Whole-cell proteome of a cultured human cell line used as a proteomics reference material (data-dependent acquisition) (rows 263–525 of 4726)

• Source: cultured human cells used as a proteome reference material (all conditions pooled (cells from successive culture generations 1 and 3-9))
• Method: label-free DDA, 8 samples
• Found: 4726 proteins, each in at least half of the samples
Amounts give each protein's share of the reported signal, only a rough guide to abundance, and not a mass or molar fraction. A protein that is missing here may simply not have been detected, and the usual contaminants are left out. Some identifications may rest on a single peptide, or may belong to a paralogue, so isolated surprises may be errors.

PDIA4 (Protein disulfide-isomerase A4): 0.077%; ERH (Enhancer of rudimentary homolog): 0.077%; SERBP1 (SERPINE1 mRNA-binding protein 1): 0.076%; PYGB (Glycogen phosphorylase, brain form): 0.076%; CBX3 (Chromobox protein homolog 3): 0.076%; ELOB (Elongin-B): 0.075%; SRSF1 (Serine/arginine-rich splicing factor 1): 0.075%; SNRPG/SNRPGP15 (Small nuclear ribonucleoprotein G): 0.074%; PHB2 (Prohibitin-2): 0.074%; TPD52L2 (Tumor protein D54): 0.073%; ETFB (Electron transfer flavoprotein subunit beta): 0.073%; SFPQ (Splicing factor, proline- and glutamine-rich): 0.072%; CACYBP (Calcyclin-binding protein): 0.072%; CALU (Calumenin): 0.071%; MDH1 (Malate dehydrogenase, cytoplasmic): 0.071%; H1-0 (Histone H1.0): 0.07%; UBE2N/UBE2NL (Ubiquitin-conjugating enzyme E2 N): 0.07%; RPL34 (Large ribosomal subunit protein eL34): 0.07%; FLNB (Filamin-B): 0.069%; HSD17B10 (3-hydroxyacyl-CoA dehydrogenase type-2): 0.069%.
ETFA (Electron transfer flavoprotein subunit alpha, mitochondrial): 0.069%; MARCKS (Myristoylated alanine-rich C-kinase substrate): 0.069%; SCAMP3 (Secretory carrier-associated membrane protein 3): 0.068%; PCNA (Proliferating cell nuclear antigen): 0.068%; ST13/ST13P5/ST13P4 (Hsc70-interacting protein): 0.068%; CCT8 (T-complex protein 1 subunit theta): 0.067%; UBE2I (SUMO-conjugating enzyme UBC9): 0.067%; CCT2 (T-complex protein 1 subunit beta): 0.066%; TUBB3 (Tubulin beta-3 chain): 0.066%; HNRNPF (Heterogeneous nuclear ribonucleoprotein F): 0.066%; DSTN (Destrin): 0.066%; TPD52 (Tumor protein D52): 0.066%; PLS3 (Plastin-3): 0.066%; PLEC (Plectin): 0.065%; ALYREF (THO complex subunit 4): 0.065%; RANBP1 (Ran-specific GTPase-activating protein): 0.065%; EIF6 (Eukaryotic translation initiation factor 6): 0.065%; CLTC (Clathrin heavy chain 1): 0.064%; RAP1B/RAP1BL (Ras-related protein Rap-1b): 0.064%; ILF2 (Interleukin enhancer-binding factor 2): 0.064%.
CCT3 (T-complex protein 1 subunit gamma): 0.063%; DYNLL1 (Dynein light chain 1, cytoplasmic): 0.062%; CYRIB (CYFIP-related Rac1 interactor B): 0.062%; H2AZ2/H2AZ1 (Histone H2A.V): 0.062%; NARS1 (Asparagine--tRNA ligase, cytoplasmic): 0.062%; CKAP4 (Cytoskeleton-associated protein 4): 0.061%; CAP1 (Adenylyl cyclase-associated protein 1): 0.061%; UBA1 (Ubiquitin-like modifier-activating enzyme 1): 0.061%; RPL17 (Large ribosomal subunit protein uL22): 0.061%; CTSB (Cathepsin B): 0.06%; EBP (3-beta-hydroxysteroid-Delta(8),Delta(7)-isomerase): 0.06%; MRPL12 (Large ribosomal subunit protein bL12m): 0.06%; DDX39B (Spliceosome RNA helicase DDX39B): 0.059%; TM4SF1 (Transmembrane 4 L6 family member 1): 0.059%; TOMM6 (Mitochondrial import receptor subunit TOM6 homolog): 0.059%; CCT6A (T-complex protein 1 subunit zeta): 0.058%; COX6C (Cytochrome c oxidase subunit 6C): 0.058%; CCT4 (T-complex protein 1 subunit delta): 0.058%; ANP32B (Acidic leucine-rich nuclear phosphoprotein 32 family member B): 0.057%; XRCC6 (X-ray repair cross-complementing protein 6): 0.057%.
RAC1 (Ras-related C3 botulinum toxin substrate 1): 0.057%; TCP1 (T-complex protein 1 subunit alpha): 0.057%; RAB11B (Ras-related protein Rab-11B): 0.056%; LRRC59 (Leucine-rich repeat-containing protein 59): 0.056%; SRSF7 (Serine/arginine-rich splicing factor 7): 0.056%; PRKCSH (Glucosidase 2 subunit beta): 0.056%; TBCA (Tubulin-specific chaperone A): 0.056%; TOMM40 (Mitochondrial import receptor subunit TOM40 homolog): 0.055%; CS (Citrate synthase, mitochondrial): 0.055%; PSAP (Prosaposin): 0.054%; FUS (RNA-binding protein FUS): 0.054%; RPS24 (Small ribosomal subunit protein eS24): 0.054%; RAB6A (Ras-related protein Rab-6A): 0.054%; PSMA5 (Proteasome subunit alpha type-5): 0.053%; ERP29 (Endoplasmic reticulum resident protein 29): 0.053%; CTSL (Procathepsin L): 0.053%; PDIA6 (Protein disulfide-isomerase A6): 0.053%; CTTN (Src substrate cortactin): 0.053%; SRP14 (Signal recognition particle 14 kDa protein): 0.052%; BOLA2 (BolA-like protein 2): 0.052%.
MAPRE1 (Microtubule-associated protein RP/EB family member 1): 0.052%; CHCHD2/CHCHD2P9 (Coiled-coil-helix-coiled-coil-helix domain-containing protein 2): 0.052%; SNRPD3 (Small nuclear ribonucleoprotein Sm D3): 0.052%; CORO1C (Coronin-1C): 0.052%; FASN (Fatty acid synthase): 0.052%; FKBP4 (Peptidyl-prolyl cis-trans isomerase FKBP4): 0.051%; DPM3 (Dolichol-phosphate mannosyltransferase subunit 3): 0.051%; PDAP1 (28 kDa heat- and acid-stable phosphoprotein): 0.051%; RAB10 (Ras-related protein Rab-10): 0.05%; FABP5 (Fatty acid-binding protein 5): 0.05%; RPS15A (Small ribosomal subunit protein uS8): 0.05%; ILF3 (Interleukin enhancer-binding factor 3): 0.05%; SSR4 (Translocon-associated protein subunit delta): 0.05%; RPL39P5/RPL39 (Putative ribosomal protein eL39-like 5): 0.05%; DLD (Dihydrolipoyl dehydrogenase, mitochondrial): 0.049%; PABPC1/PABPC3 (Polyadenylate-binding protein 1): 0.049%; CAVIN1 (Caveolae-associated protein 1): 0.049%; ECH1 (Delta(3,5)-Delta(2,4)-dienoyl-CoA isomerase, mitochondrial): 0.049%; SNRPD1 (Small nuclear ribonucleoprotein Sm D1): 0.048%; SNRPF (Small nuclear ribonucleoprotein F): 0.048%.
CAPNS1 (Calpain small subunit 1): 0.048%; LGALS3 (Galectin-3): 0.048%; ATP2A2 (Sarcoplasmic/endoplasmic reticulum calcium ATPase 2): 0.047%; EIF4B (Eukaryotic translation initiation factor 4B): 0.047%; SERPINB1 (Leukocyte elastase inhibitor): 0.047%; PDCD5 (Programmed cell death protein 5): 0.047%; SRP9 (Signal recognition particle 9 kDa protein): 0.047%; EIF1 (Eukaryotic translation initiation factor 1): 0.046%; CDV3 (Protein CDV3 homolog): 0.046%; RBMX/RBMXL1 (RNA-binding motif protein, X chromosome): 0.046%; RBM8A (RNA-binding protein 8A): 0.046%; GNB1 (Guanine nucleotide-binding protein G(I)/G(S)/G(T) subunit beta-1): 0.046%; RUVBL1 (RuvB-like 1): 0.046%; TRIM28 (Transcription intermediary factor 1-beta): 0.045%; GDI2 (Rab GDP dissociation inhibitor beta): 0.045%; LMNB1 (Lamin-B1): 0.045%; TMPO (Lamina-associated polypeptide 2, isoform alpha): 0.045%; B2M (Beta-2-microglobulin): 0.045%; RAD23B (UV excision repair protein RAD23 homolog B): 0.045%; PSMA7 (Proteasome subunit alpha type-7): 0.045%.
PRDX3 (Thioredoxin-dependent peroxide reductase, mitochondrial): 0.045%; WDR1 (WD repeat-containing protein 1): 0.044%; PCBP2 (Poly(rC)-binding protein 2): 0.044%; RPN1 (Dolichyl-diphosphooligosaccharide--protein glycosyltransferase subunit 1): 0.044%; ATP5PF (ATP synthase peripheral stalk subunit F6, mitochondrial): 0.044%; ALDOC (Fructose-bisphosphate aldolase C): 0.043%; CCT5 (T-complex protein 1 subunit epsilon): 0.043%; RPS15 (Small ribosomal subunit protein uS19): 0.043%; SHMT2 (Serine hydroxymethyltransferase, mitochondrial): 0.042%; TOMM22 (Mitochondrial import receptor subunit TOM22 homolog): 0.042%; FTL (Ferritin light chain): 0.042%; DAD1 (Dolichyl-diphosphooligosaccharide--protein glycosyltransferase subunit DAD1): 0.042%; SNRPE (Small nuclear ribonucleoprotein E): 0.042%; EIF4A3 (Eukaryotic initiation factor 4A-III): 0.042%; RAB5C (Ras-related protein Rab-5C): 0.042%; RPN2 (Dolichyl-diphosphooligosaccharide--protein glycosyltransferase subunit 2): 0.041%; PLIN3 (Perilipin-3): 0.041%; YWHAH (14-3-3 protein eta): 0.041%; FDPS (Farnesyl pyrophosphate synthase): 0.041%; IQGAP1 (Ras GTPase-activating-like protein IQGAP1): 0.041%.
DDX3X (ATP-dependent RNA helicase DDX3X): 0.041%; UBQLN1 (Ubiquilin-1): 0.041%; U2AF2 (Splicing factor U2AF 65 kDa subunit): 0.04%; CCT7 (T-complex protein 1 subunit eta): 0.04%; GANAB (Neutral alpha-glucosidase AB): 0.04%; NAXE (NAD(P)H-hydrate epimerase): 0.04%; PSMA4 (Proteasome subunit alpha type-4): 0.04%; MLEC (Malectin): 0.039%; SSB (Lupus La protein): 0.039%; HNRNPR (Heterogeneous nuclear ribonucleoprotein R): 0.039%; CDC42 (Cell division control protein 42 homolog): 0.039%; SERPINH1 (Serpin H1): 0.039%; LSM5 (U6 snRNA-associated Sm-like protein LSm5): 0.039%; SYNCRIP (Heterogeneous nuclear ribonucleoprotein Q): 0.039%; KPNB1 (Importin subunit beta-1): 0.038%; SQOR (Sulfide:quinone oxidoreductase, mitochondrial): 0.038%; HIBADH (3-hydroxyisobutyrate dehydrogenase, mitochondrial): 0.038%; HINT1 (Adenosine 5'-monophosphoramidase HINT1): 0.038%; PSMB4 (Proteasome subunit beta type-4): 0.038%; KHSRP (Far upstream element-binding protein 2): 0.038%.
FTH1 (Ferritin heavy chain): 0.037%; EIF4H (Eukaryotic translation initiation factor 4H): 0.037%; SNCG (Gamma-synuclein): 0.037%; TIMM13 (Mitochondrial import inner membrane translocase subunit Tim13): 0.037%; UBE2V1 (Ubiquitin-conjugating enzyme E2 variant 1): 0.037%; HSPA4 (Heat shock 70 kDa protein 4): 0.037%; COPZ1 (Coatomer subunit zeta-1): 0.037%; KHDRBS1 (KH domain-containing, RNA-binding, signal transduction-associated protein 1): 0.037%; TCEA1 (Transcription elongation factor A protein 1): 0.036%; RTN4 (Reticulon-4): 0.036%; MT-CO2 (Cytochrome c oxidase subunit 2): 0.036%; ACTR2 (Actin-related protein 2): 0.036%; PSMB1 (Proteasome subunit beta type-1): 0.036%; EDF1 (Endothelial differentiation-related factor 1): 0.036%; ARL6IP5 (PRA1 family protein 3): 0.036%; SND1 (Staphylococcal nuclease domain-containing protein 1): 0.036%; H1-4 (Histone H1.4): 0.036%; PRDX5 (Peroxiredoxin-5, mitochondrial): 0.036%; ARPC4 (Actin-related protein 2/3 complex subunit 4): 0.035%; COX4I1 (Cytochrome c oxidase subunit 4 isoform 1, mitochondrial): 0.035%.
DDX17 (Probable ATP-dependent RNA helicase DDX17): 0.035%; HPRT1 (Hypoxanthine-guanine phosphoribosyltransferase): 0.035%; EFHD2 (EF-hand domain-containing protein D2): 0.035%; PSMA3 (Proteasome subunit alpha type-3): 0.035%; UQCRC2 (Cytochrome b-c1 complex subunit 2, mitochondrial): 0.035%; NUDC (Nuclear migration protein nudC): 0.035%; SSR3 (Translocon-associated protein subunit gamma): 0.035%; TIMM8A (Mitochondrial import inner membrane translocase subunit Tim8 A): 0.035%; SPTBN1 (Spectrin beta chain, non-erythrocytic 1): 0.035%; DYNLL2 (Dynein light chain 2, cytoplasmic): 0.034%; ACTR3 (Actin-related protein 3): 0.034%; SRSF3 (Serine/arginine-rich splicing factor 3): 0.034%; PSMA1 (Proteasome subunit alpha type-1): 0.034%; HSPA6/HSPA7 (Heat shock 70 kDa protein 6): 0.034%; DDT/DDTL (D-dopachrome decarboxylase): 0.034%; SNRNP70 (U1 small nuclear ribonucleoprotein 70 kDa): 0.034%; CNBP (CCHC-type zinc finger nucleic acid binding protein): 0.034%; SYNGR2 (Synaptogyrin-2): 0.034%; PAICS (Bifunctional phosphoribosylaminoimidazole carboxylase/phosphoribosylaminoimidazole succinocarboxamide synthetase): 0.034%; DENR (Density-regulated protein): 0.034%.
EIF2S1 (Eukaryotic translation initiation factor 2 subunit 1): 0.034%; FERMT3 (Fermitin family homolog 3): 0.033%; GFPT1 (Glutamine--fructose-6-phosphate aminotransferase [isomerizing] 1): 0.033%; PSMB3 (Proteasome subunit beta type-3): 0.033%; GSTM3 (Glutathione S-transferase Mu 3): 0.033%; PSMA6 (Proteasome subunit alpha type-6): 0.033%; SLC1A5 (Neutral amino acid transporter B(0)): 0.033%; RCN1 (Reticulocalbin-1): 0.033%; HNRNPH3 (Heterogeneous nuclear ribonucleoprotein H3): 0.033%; STRAP (Serine-threonine kinase receptor-associated protein): 0.033%; PSMB5 (Proteasome subunit beta type-5): 0.033%; HNRNPAB (Heterogeneous nuclear ribonucleoprotein A/B): 0.033%; SEC61B (Protein transport protein Sec61 subunit beta): 0.033%; AIFM1 (Apoptosis-inducing factor 1, mitochondrial): 0.033%; HADHA (Trifunctional enzyme subunit alpha, mitochondrial): 0.032%; SPCS1 (Signal peptidase complex subunit 1): 0.032%; CSE1L (Exportin-2): 0.032%; ATP5MK (ATP synthase F(0) complex subunit k, mitochondrial): 0.032%; COX7A2 (Cytochrome c oxidase subunit 7A2, mitochondrial): 0.032%; CNN2 (Calponin-2): 0.032%.
PFDN6 (Prefoldin subunit 6): 0.032%; SMAP (Small acidic protein): 0.032%; CAPZB (F-actin-capping protein subunit beta): 0.032%; HMGB3 (High mobility group protein B3): 0.032%; RAB2A (Ras-related protein Rab-2A): 0.032%; PSPH (Phosphoserine phosphatase): 0.031%; PSMD11 (26S proteasome non-ATPase regulatory subunit 11): 0.031%; CNDP2 (Cytosolic non-specific dipeptidase): 0.031%; EIF1AY/EIF1AX (Eukaryotic translation initiation factor 1A, Y-chromosomal): 0.031%; NPC2 (NPC intracellular cholesterol transporter 2): 0.031%; CNPY2 (Protein canopy homolog 2): 0.031%; CYB5R3 (NADH-cytochrome b5 reductase 3): 0.031%; PRDX2 (Peroxiredoxin-2): 0.031%; RAB14 (Ras-related protein Rab-14): 0.031%; APEX1 (DNA repair nuclease/redox regulator APEX1): 0.031%; EIF3J (Eukaryotic translation initiation factor 3 subunit J): 0.031%; IMUP (Immortalization up-regulated protein): 0.031%; MATR3 (Matrin-3): 0.031%; EIF2S3/EIF2S3B (Eukaryotic translation initiation factor 2 subunit 3): 0.031%; ARPC1B (Actin-related protein 2/3 complex subunit 1B): 0.03%.
IMMT (MICOS complex subunit MIC60): 0.03%; SRSF6 (Serine/arginine-rich splicing factor 6): 0.03%; ARPC2 (Actin-related protein 2/3 complex subunit 2): 0.03%; DHX9 (ATP-dependent RNA helicase A): 0.03%; UBE2L3/UBE2L5 (Ubiquitin-conjugating enzyme E2 L3): 0.03%; AARS1 (Alanine--tRNA ligase, cytoplasmic): 0.03%; MVP (Major vault protein): 0.03%; NAPA (Alpha-soluble NSF attachment protein): 0.03%; IMPDH2 (Inosine-5'-monophosphate dehydrogenase 2): 0.03%; GLO1 (Lactoylglutathione lyase): 0.03%; LSM3 (U6 snRNA-associated Sm-like protein LSm3): 0.03%; EIF2S2 (Eukaryotic translation initiation factor 2 subunit 2): 0.03%; SLC25A6 (ADP/ATP translocase 3): 0.03%; PSAT1 (Phosphoserine aminotransferase): 0.03%; ARPC3 (Actin-related protein 2/3 complex subunit 3): 0.03%; CDC37 (Hsp90 co-chaperone Cdc37): 0.03%; TAF15 (TATA-binding protein-associated factor 2N): 0.03%; SPTAN1 (Spectrin alpha chain, non-erythrocytic 1): 0.03%; PPP2R1A (Serine/threonine-protein phosphatase 2A 65 kDa regulatory subunit A alpha isoform): 0.03%; GLUD1/GLUD2 (Glutamate dehydrogenase 1, mitochondrial): 0.029%.
PFKP (ATP-dependent 6-phosphofructokinase, platelet type): 0.029%; ATP5PD (ATP synthase peripheral stalk subunit d, mitochondrial): 0.029%; CNIH4 (Protein cornichon homolog 4): 0.029%.